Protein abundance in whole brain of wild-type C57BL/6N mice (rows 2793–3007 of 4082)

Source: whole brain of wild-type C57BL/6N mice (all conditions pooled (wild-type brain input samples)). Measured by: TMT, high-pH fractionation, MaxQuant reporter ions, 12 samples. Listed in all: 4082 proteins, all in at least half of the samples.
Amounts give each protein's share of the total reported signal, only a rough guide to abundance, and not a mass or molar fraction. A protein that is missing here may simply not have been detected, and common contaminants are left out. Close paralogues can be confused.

| rank | symbol | protein id | name | amount (ppm) |
| --- | --- | --- | --- | --- |
| 2793 | S100a1 | P56565 | Protein S100-A1 | 29 |
| 2794 | Zfyve1 | Q810J8 | Zinc finger FYVE domain-containing protein 1 | 29 |
| 2795 | Pnpla8 | Q8K1N1 | Calcium-independent phospholipase A2-gamma | 29 |
| 2796 | Nub1 | P54729 | NEDD8 ultimate buster 1 | 29 |
| 2797 | Nos1ap | Q9D3A8 | Carboxyl-terminal PDZ ligand of neuronal nitric oxide synthase protein | 29 |
| 2798 | Wdr47 | Q8CGF6 | WD repeat-containing protein 47 | 29 |
| 2799 | Cul7 | Q8VE73 | Cullin-7 | 29 |
| 2800 | Ncln | Q8VCM8 | BOS complex subunit NCLN | 29 |
| 2801 | Mrps7 | Q80X85 | Small ribosomal subunit protein uS7m | 29 |
| 2802 | Lrrc40 | Q9CRC8 | Leucine-rich repeat-containing protein 40 | 29 |
| 2803 | Gak | Q99KY4 | Cyclin-G-associated kinase | 29 |
| 2804 | Btbd8 | D3YUB6 | BTB/POZ domain-containing protein 8 | 29 |
| 2805 | Armc6 | Q8BNU0 | Armadillo repeat-containing protein 6 | 29 |
| 2806 | Cend1 | Q9JKC6 | Cell cycle exit and neuronal differentiation protein 1 | 29 |
| 2807 | Tubgcp3 | P58854 | Gamma-tubulin complex component 3 | 29 |
| 2808 | Srsf11 | Q3UIX4 | Serine and arginine-rich splicing factor 11 | 29 |
| 2809 | Trappc12 | Q8K2L8 | Trafficking protein particle complex subunit 12 | 29 |
| 2810 | Ddx21 | Q9JIK5 | Nucleolar RNA helicase 2 | 28 |
| 2811 | Surf1 | P09925 | Surfeit locus protein 1 | 28 |
| 2812 | Nup214 | Q80U93 | Nuclear pore complex protein Nup214 | 28 |
| 2813 | Prex2 | Q3LAC4 | Phosphatidylinositol 3,4,5-trisphosphate-dependent Rac exchanger 2 protein | 28 |
| 2814 | Abca8b | Q8K440 | ABC-type organic anion transporter ABCA8B | 28 |
| 2815 | Agfg2 | Q80WC7 | Arf-GAP domain and FG repeat-containing protein 2 | 28 |
| 2816 | Ero1a | Q8R180 | ERO1-like protein alpha | 28 |
| 2817 | Kifap3 | P70188 | Kinesin-associated protein 3 | 28 |
| 2818 | Tm9sf3 | Q9ET30 | Transmembrane 9 superfamily member 3 | 28 |
| 2819 | Lsm7 | Q9CQQ8 | U6 snRNA-associated Sm-like protein LSm7 | 28 |
| 2820 | Cog6 | Q8R3I3 | Conserved oligomeric Golgi complex subunit 6 | 28 |
| 2821 | Mt3 | P28184 | Metallothionein-3 | 28 |
| 2822 | Parp1 | P11103 | Poly [ADP-ribose] polymerase 1 | 28 |
| 2823 | Mlycd | Q99J39 | Malonyl-CoA decarboxylase, mitochondrial | 27 |
| 2824 | Zbtb20 | Q8K0L9 | Zinc finger and BTB domain-containing protein 20 | 27 |
| 2825 | Akt1s1 | Q9D1F4 | Proline-rich AKT1 substrate 1 | 27 |
| 2826 | Sbf1 | Q6ZPE2 | Myotubularin-related protein 5 | 27 |
| 2827 | Cyp51a1 | Q8K0C4 | Lanosterol 14-alpha demethylase | 27 |
| 2828 | Eipr1 | Q8K0G5 | EARP and GARP complex-interacting protein 1 | 27 |
| 2829 | Kif13b | E9Q4K7 | Kinesin-like protein | 27 |
| 2830 | Cfap418 | Q3UJP5 | Cilia- and flagella-associated protein 418 | 27 |
| 2831 | Agap3 | Q8VHH5 | Arf-GAP with GTPase, ANK repeat and PH domain-containing protein 3 | 27 |
| 2832 | Grm1 | P97772 | Metabotropic glutamate receptor 1 | 27 |
| 2833 | Ralgapa1 | Q6GYP7 | Ral GTPase-activating protein subunit alpha-1 | 27 |
| 2834 | Taok1 | Q5F2E8 | Serine/threonine-protein kinase TAO1 | 27 |
| 2835 | Gpx8 | Q9D7B7 | Probable glutathione peroxidase 8 | 27 |
| 2836 | Mrps22 | Q9CXW2 | Small ribosomal subunit protein mS22 | 27 |
| 2837 | Sf3b6 | P59708 | Splicing factor 3B subunit 6 | 27 |
| 2838 | Get4 | Q9D1H7 | Golgi to ER traffic protein 4 homolog | 27 |
| 2839 | Camk1d | Q8BW96 | Calcium/calmodulin-dependent protein kinase type 1D | 27 |
| 2840 | Nckipsd | Q9ESJ4 | NCK-interacting protein with SH3 domain | 27 |
| 2841 | Gga1 | Q8R0H9 | ADP-ribosylation factor-binding protein GGA1 | 27 |
| 2842 | Zer1 | Q80ZJ6 | Protein zer-1 homolog | 27 |
| 2843 | Ccdc9 | Q8VC31 | Coiled-coil domain-containing protein 9 | 27 |
| 2844 | Cab39l | Q9DB16 | Calcium-binding protein 39-like | 27 |
| 2845 | Cyp1b1 | Q64429 | Cytochrome P450 1B1 | 26 |
| 2846 | Ppil1 | Q9D0W5 | Peptidyl-prolyl cis-trans isomerase-like 1 | 26 |
| 2847 | Nectin1 | Q9JKF6 | Nectin-1 | 26 |
| 2848 | Fam120c | Q8C3F2 | Constitutive coactivator of PPAR-gamma-like protein 2 | 26 |
| 2849 | Trip6 | Q9Z1Y4 | Thyroid receptor-interacting protein 6 | 26 |
| 2850 | Camlg | P49070 | Guided entry of tail-anchored proteins factor CAMLG | 26 |
| 2851 | Qrsl1 | Q9CZN8 | Glutamyl-tRNA(Gln) amidotransferase subunit A, mitochondrial | 26 |
| 2852 | Bub3 | Q9WVA3 | Mitotic checkpoint protein BUB3 | 26 |
| 2853 | Crip1 | P63254 | Cysteine-rich protein 1 | 26 |
| 2854 | Nup98 | Q6PFD9 | Nuclear pore complex protein Nup98-Nup96 | 26 |
| 2855 | Soat1 | Q61263 | Sterol O-acyltransferase 1 | 26 |
| 2856 | Pcp2 | P12660 | Purkinje cell protein 2 | 26 |
| 2857 | Csnk1d/Csnk1e | Q9DC28 | Casein kinase I isoform delta | 26 |
| 2858 | Tnik | P83510 | Traf2 and NCK-interacting protein kinase | 26 |
| 2859 | Ntrk3 | Q6VNS1 | NT-3 growth factor receptor | 26 |
| 2860 | Mob1a/Mob1b | Q921Y0 | MOB kinase activator 1A | 26 |
| 2861 | Rassf8 | Q8CJ96 | Ras association domain-containing protein 8 | 26 |
| 2862 | QNG1 | G3X8U3 | Queuosine 5'-phosphate N-glycosylase/hydrolase | 26 |
| 2863 | Adgrl1 | Q80TR1 | Adhesion G protein-coupled receptor L1 | 26 |
| 2864 | Pdcd4 | Q61823 | Programmed cell death protein 4 | 26 |
| 2865 | Dynlt1 | P51807 | Dynein light chain Tctex-type 1 | 25 |
| 2866 | Samd4a | Q8CBY1 | Protein Smaug homolog 1 | 25 |
| 2867 | Syne2 | Q6ZWQ0 | Nesprin-2 | 25 |
| 2868 | Afap1 | Q80YS6 | Actin filament-associated protein 1 | 25 |
| 2869 | Atat1 | Q8K341 | Alpha-tubulin N-acetyltransferase 1 | 25 |
| 2870 | Armt1 | A6H630 | Damage-control phosphatase ARMT1 | 25 |
| 2871 | Trappc4 | Q9ES56 | Trafficking protein particle complex subunit 4 | 25 |
| 2872 | Scrn2 | Q8VCA8 | Secernin-2 | 25 |
| 2873 | Sel1l | Q9Z2G6 | Protein sel-1 homolog 1 | 25 |
| 2874 | Hcn1 | O88704 | Potassium/sodium hyperpolarization-activated cyclic nucleotide-gated channel 1 | 25 |
| 2875 | Arhgap26 | Q6ZQ82 | Rho GTPase-activating protein 26 | 25 |
| 2876 | Fads1 | Q920L1 | Acyl-CoA (8-3)-desaturase | 25 |
| 2877 | Sugp2 | Q8CH09 | SURP and G-patch domain-containing protein 2 | 25 |
| 2878 | Gm12185 | Q5NCB2 | Predicted gene 12185 | 25 |
| 2879 | Ech1 | O35459 | Delta(3,5)-Delta(2,4)-dienoyl-CoA isomerase, mitochondrial | 25 |
| 2880 | Gatd1 | Q8BFQ8 | Glutamine amidotransferase-like class 1 domain-containing protein 1 | 25 |
| 2881 | Rnps1 | Q99M28 | RNA-binding protein with serine-rich domain 1 | 25 |
| 2882 | Txnrd2 | Q9JLT4 | Thioredoxin reductase 2, mitochondrial | 25 |
| 2883 | Vps50 | Q8CI71 | Syndetin | 25 |
| 2884 | Glyr1 | Q922P9 | Cytokine-like nuclear factor N-PAC | 24 |
| 2885 | Rnf31 | Q924T7 | E3 ubiquitin-protein ligase RNF31 | 24 |
| 2886 | Plxna4 | Q80UG2 | Plexin-A4 | 24 |
| 2887 | Apoa4 | P06728 | Apolipoprotein A-IV | 24 |
| 2888 | Psd2 | Q6P1I6 | PH and SEC7 domain-containing protein 2 | 24 |
| 2889 | Dhx30 | Q99PU8 | ATP-dependent RNA helicase DHX30 | 24 |
| 2890 | Micu1 | Q8VCX5 | Calcium uptake protein 1, mitochondrial | 24 |
| 2891 | Cttnbp2 | B9EJA2 | Cortactin-binding protein 2 | 24 |
| 2892 | Ntrk2 | P15209 | BDNF/NT-3 growth factors receptor | 24 |
| 2893 | Igfbp2 | P47877 | Insulin-like growth factor-binding protein 2 | 24 |
| 2894 | Spred1 | Q924S8 | Sprouty-related, EVH1 domain-containing protein 1 | 24 |
| 2895 | Ddx3y | Q62095 | ATP-dependent RNA helicase DDX3Y | 24 |
| 2896 | Adss1 | P28650 | Adenylosuccinate synthetase isozyme 1 | 24 |
| 2897 | Dnajb2 | Q9QYI5 | DnaJ homolog subfamily B member 2 | 24 |
| 2898 | Fto | Q8BGW1 | Alpha-ketoglutarate-dependent dioxygenase FTO | 24 |
| 2899 | Aaas | P58742 | Aladin | 24 |
| 2900 | Eif3g | Q9Z1D1 | Eukaryotic translation initiation factor 3 subunit G | 24 |
| 2901 | Eml1 | Q05BC3 | Echinoderm microtubule-associated protein-like 1 | 24 |
| 2902 | Wdfy3 | Q6VNB8 | WD repeat and FYVE domain-containing protein 3 | 24 |
| 2903 | Plcd4 | Q8K3R3 | 1-phosphatidylinositol 4,5-bisphosphate phosphodiesterase delta-4 | 24 |
| 2904 | Smap2 | Q7TN29 | Stromal membrane-associated protein 2 | 24 |
| 2905 | Gm49804 | A0A3B2W864 | Small ribosomal subunit protein eS10 | 24 |
| 2906 | Clybl | Q8R4N0 | Citramalyl-CoA lyase, mitochondrial | 24 |
| 2907 | Rai14 | Q9EP71 | Ankycorbin | 24 |
| 2908 | Pml | Q60953 | Protein PML | 24 |
| 2909 | Slc25a22 | Q9D6M3 | Mitochondrial glutamate carrier 1 | 24 |
| 2910 | Arf5 | P84084 | ADP-ribosylation factor 5 | 24 |
| 2911 | Fau | P62862 | Ubiquitin-like FUBI-ribosomal protein eS30 fusion protein | 24 |
| 2912 | Znf207 | Q9JMD0 | BUB3-interacting and GLEBS motif-containing protein ZNF207 | 24 |
| 2913 | Ttl | P38585 | Tubulin--tyrosine ligase | 24 |
| 2914 | Clpx | Q9JHS4 | ATP-dependent clpX-like chaperone, mitochondrial | 24 |
| 2915 | Dcxr | Q91X52 | L-xylulose reductase | 23 |
| 2916 | Rab6b | P61294 | Ras-related protein Rab-6B | 23 |
| 2917 | Rps23 | P62267 | Small ribosomal subunit protein uS12 | 23 |
| 2918 | Cd151 | O35566 | CD151 antigen | 23 |
| 2919 | Adhfe1 | Q8R0N6 | Hydroxyacid-oxoacid transhydrogenase, mitochondrial | 23 |
| 2920 | Grm3 | Q9QYS2 | Metabotropic glutamate receptor 3 | 23 |
| 2921 | Ctsf | Q9R013 | Cathepsin F | 23 |
| 2922 | Pdcl | Q9DBX2 | Phosducin-like protein | 23 |
| 2923 | Kidins220 | E9Q9B7 | Kinase D-interacting substrate of 220 kDa | 23 |
| 2924 | Ngly1 | Q9JI78 | Peptide-N(4)-(N-acetyl-beta-glucosaminyl)asparagine amidase | 23 |
| 2925 | Nedd4 | P46935 | E3 ubiquitin-protein ligase NEDD4 | 23 |
| 2926 | Sdhaf2 | Q8C6I2 | Succinate dehydrogenase assembly factor 2, mitochondrial | 23 |
| 2927 | Sdc4 | O35988 | Syndecan-4 | 23 |
| 2928 | Nup155 | Q99P88 | Nuclear pore complex protein Nup155 | 23 |
| 2929 | Snu13 | Q9D0T1 | NHP2-like protein 1 | 23 |
| 2930 | Mycbp | Q9EQS3 | c-Myc-binding protein | 23 |
| 2931 | Znf185 | Q62394 | Zinc finger protein 185 | 23 |
| 2932 | Pcyox1l | Q8C7K6 | Prenylcysteine oxidase 1-like | 22 |
| 2933 | Dhdh | Q9DBB8 | Trans-1,2-dihydrobenzene-1,2-diol dehydrogenase | 22 |
| 2934 | Gcc2 | Q8CHG3 | GRIP and coiled-coil domain-containing protein 2 | 22 |
| 2935 | Abhd12 | Q99LR1 | Lysophosphatidylserine lipase ABHD12 | 22 |
| 2936 | Urod | P70697 | Uroporphyrinogen decarboxylase | 22 |
| 2937 | Cd2bp2 | Q9CWK3 | CD2 antigen cytoplasmic tail-binding protein 2 | 22 |
| 2938 | Ttc19 | Q8CC21 | Tetratricopeptide repeat protein 19, mitochondrial | 22 |
| 2939 | S100a16 | Q9D708 | Protein S100-A16 | 22 |
| 2940 | Memo1 | Q91VH6 | Protein MEMO1 | 22 |
| 2941 | Tbc1d15 | Q9CXF4 | TBC1 domain family member 15 | 22 |
| 2942 | Fbxo22 | Q78JE5 | F-box only protein 22 | 22 |
| 2943 | Srgap3 | Q812A2 | SLIT-ROBO Rho GTPase-activating protein 3 | 22 |
| 2944 | Tmem106b | Q80X71 | Transmembrane protein 106B | 22 |
| 2945 | Gng3 | P63216 | Guanine nucleotide-binding protein G(I)/G(S)/G(O) subunit gamma-3 | 22 |
| 2946 | Misp3 | A0A087WQ89 | MISP family member 3 | 22 |
| 2947 | Ociad2 | Q9D8W7 | OCIA domain-containing protein 2 | 22 |
| 2948 | Arhgef18 | Q6P9R4 | Rho guanine nucleotide exchange factor 18 | 22 |
| 2949 | Mrpl37 | Q921S7 | Large ribosomal subunit protein mL37 | 22 |
| 2950 | Cds2 | Q99L43 | Phosphatidate cytidylyltransferase 2 | 22 |
| 2951 | Atcay | Q8BHE3 | Caytaxin | 22 |
| 2952 | Hk2 | O08528 | Hexokinase-2 | 22 |
| 2953 | Rab22a | P35285 | Ras-related protein Rab-22A | 22 |
| 2954 | Gid8 | Q9D7M1 | Glucose-induced degradation protein 8 homolog | 22 |
| 2955 | Txndc17 | Q9CQM5 | Thioredoxin domain-containing protein 17 | 22 |
| 2956 | Mob2 | Q8VI63 | MOB kinase activator 2 | 22 |
| 2957 | Ptprn2 | P80560 | Receptor-type tyrosine-protein phosphatase N2 | 22 |
| 2958 | Hccs | P53702 | Holocytochrome c-type synthase | 22 |
| 2959 | Txlna/Txlnb/Txlng | Q6PAM1 | Alpha-taxilin | 21 |
| 2960 | Selenom | Q8VHC3 | Selenoprotein M | 21 |
| 2961 | Mtco1 | P00397 | Cytochrome c oxidase subunit 1 | 21 |
| 2962 | Sptlc2 | P97363 | Serine palmitoyltransferase 2 | 21 |
| 2963 | Tbl1xr1/Tbl1x | Q8BHJ5 | F-box-like/WD repeat-containing protein TBL1XR1 | 21 |
| 2964 | Xpo5 | Q924C1 | Exportin-5 | 21 |
| 2965 | Oxa1l | Q8BGA9 | Mitochondrial inner membrane protein OXA1L | 21 |
| 2966 | Rabgef1 | Q9JM13 | Rab5 GDP/GTP exchange factor | 21 |
| 2967 | Atp9a | O70228 | Probable phospholipid-transporting ATPase IIA | 21 |
| 2968 | Ag2 | Q3UPL5 | Uncharacterized protein C11orf96 homolog | 21 |
| 2969 | Lingo2 | Q3URE9 | Leucine-rich repeat and immunoglobulin-like domain-containing nogo receptor-interacting protein 2 | 21 |
| 2970 | Top1 | Q04750 | DNA topoisomerase 1 | 21 |
| 2971 | Dnajc13 | G3X922 | DnaJ heat shock protein family (Hsp40) member C13 | 21 |
| 2972 | Umps | P13439 | Uridine 5'-monophosphate synthase | 21 |
| 2973 | Ndufaf3 | Q9JKL4 | NADH dehydrogenase [ubiquinone] 1 alpha subcomplex assembly factor 3 | 21 |
| 2974 | Chmp5 | Q9D7S9 | Charged multivesicular body protein 5 | 21 |
| 2975 | Prex1 | Q69ZK0 | Phosphatidylinositol 3,4,5-trisphosphate-dependent Rac exchanger 1 protein | 21 |
| 2976 | Tacc2 | Q9JJG0 | Transforming acidic coiled-coil-containing protein 2 | 21 |
| 2977 | Dtnb | O70585 | Dystrobrevin beta | 21 |
| 2978 | Galc | P54818 | Galactocerebrosidase | 20 |
| 2979 | Bcar1 | Q61140 | Breast cancer anti-estrogen resistance protein 1 | 20 |
| 2980 | Ccnyl1 | D3YUJ3 | Cyclin-Y-like protein 1 | 20 |
| 2981 | Pabpn1 | Q8CCS6 | Polyadenylate-binding protein 2 | 20 |
| 2982 | Olfm1 | O88998 | Noelin | 20 |
| 2983 | Stk25 | Q9Z2W1 | Serine/threonine-protein kinase 25 | 20 |
| 2984 | Zwint | Q9CQU5 | Outer kinetochore KNL1 complex subunit ZWINT | 20 |
| 2985 | Prkar1b | P12849 | cAMP-dependent protein kinase type I-beta regulatory subunit | 20 |
| 2986 | Bola1 | Q9D8S9 | BolA-like protein 1 | 20 |
| 2987 | Cav2 | Q9WVC3 | Caveolin-2 | 20 |
| 2988 | Zranb2 | Q9R020 | Zinc finger Ran-binding domain-containing protein 2 | 20 |
| 2989 | Chchd10 | Q7TNL9 | Coiled-coil-helix-coiled-coil-helix domain containing 10 | 20 |
| 2990 | Mrps23 | Q8VE22 | Small ribosomal subunit protein mS23 | 20 |
| 2991 | Pcsk2 | P21661 | Neuroendocrine convertase 2 | 20 |
| 2992 | Washc3 | Q9CR27 | WASH complex subunit 3 | 20 |
| 2993 | Acsl3 | Q9CZW4 | Fatty acid CoA ligase Acsl3 | 20 |
| 2994 | Rbsn | Q80Y56 | Rabenosyn-5 | 20 |
| 2995 | Ppp1r1a | Q9ERT9 | Protein phosphatase 1 regulatory subunit 1A | 20 |
| 2996 | Bcat1 | P24288 | Branched-chain-amino-acid aminotransferase, cytosolic | 20 |
| 2997 | C2cd4c | Q5HZI2 | C2 calcium-dependent domain-containing protein 4C | 20 |
| 2998 | Golga3 | P55937 | Golgin subfamily A member 3 | 20 |
| 2999 | Tmem245 | B1AZA5 | Transmembrane protein 245 | 20 |
| 3000 | Sbf2 | E9PXF8 | Myotubularin-related protein 13 | 20 |
| 3001 | Usp24 | B1AY13 | Ubiquitin carboxyl-terminal hydrolase 24 | 20 |
| 3002 | Slirp | Q9D8T7 | SRA stem-loop-interacting RNA-binding protein, mitochondrial | 20 |
| 3003 | Sirt5 | Q8K2C6 | NAD-dependent protein deacylase sirtuin-5, mitochondrial | 20 |
| 3004 | Eif2b1 | Q99LC8 | Translation initiation factor eIF2B subunit alpha | 20 |
| 3005 | Anks1b | Q8BIZ1 | Ankyrin repeat and sterile alpha motif domain-containing protein 1B | 20 |
| 3006 | Ogfr | Q99PG2 | Opioid growth factor receptor | 20 |
| 3007 | Isca2 | Q9DCB8 | Iron-sulfur cluster assembly 2 homolog, mitochondrial | 20 |